Aedes aegypti 5576099 – galactokinase

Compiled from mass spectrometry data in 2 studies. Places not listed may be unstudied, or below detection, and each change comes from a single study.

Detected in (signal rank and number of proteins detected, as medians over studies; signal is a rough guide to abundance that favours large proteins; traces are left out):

- midgut; #550 of 2900 (1 study)
- testis (Aedes aegypti with Wolbachia pipientis); #520 of 2400 (1 study)

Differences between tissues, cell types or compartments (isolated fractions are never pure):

- early embryo vs testis [Aedes aegypti]: quantified only in testis (n=3)